**Bacillus subtilis Small ribosomal subunit protein bS20 (rpsT)**

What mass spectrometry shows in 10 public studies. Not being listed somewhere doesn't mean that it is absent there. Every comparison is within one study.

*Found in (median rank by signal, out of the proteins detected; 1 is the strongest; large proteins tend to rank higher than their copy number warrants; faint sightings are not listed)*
  cultured cells  #470 of 1600 (7 studies, 13 to 1000)
  spores  #560 of 1300 (1 study)
  pellicle biofilm  #1000 of 2500 (1 study)

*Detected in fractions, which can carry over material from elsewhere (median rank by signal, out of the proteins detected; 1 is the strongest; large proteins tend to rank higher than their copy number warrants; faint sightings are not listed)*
  cultured cells, soluble fraction  #49 of 1700 (1 study)
  cultured cells, cytosol  #170 of 800 (1 study)

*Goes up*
  3% ethanol (60 min) vs untreated, in rsbRA/rsbS stop-codon strain — Bacillus subtilis PY79 cells with stop codons in rsbRA and rsbS and deletion of other stressosome components — 2x (n=3)

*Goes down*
  transition phase vs late exponential phase, wild type — Bacillus subtilis 168 cells grown in LB — 2x (n=4)
  20 h vs 8 h of biofilm growth — pellicle biofilm of Bacillus subtilis NCIB 3610 — 2.3x (n=3)